## Equus caballus MYADM Myeloid associated differentiation marker

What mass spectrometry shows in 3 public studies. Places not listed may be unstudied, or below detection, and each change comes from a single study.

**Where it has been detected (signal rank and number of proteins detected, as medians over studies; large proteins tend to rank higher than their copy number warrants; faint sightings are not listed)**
  deep digital flexor tendon  rank 210 of 3900 (1 study)
  articular cartilage  rank 290 of 3000 (1 study)
  superficial digital flexor tendon  rank 440 of 4600 (1 study)
  common digital extensor tendon  rank 460 of 3800 (1 study)
  myofibroblasts  rank 1700 of 3200 (1 study)

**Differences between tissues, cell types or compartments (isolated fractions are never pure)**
  deep digital flexor tendon vs common digital extensor tendon, in Equus caballus: 2.6x higher (n=19)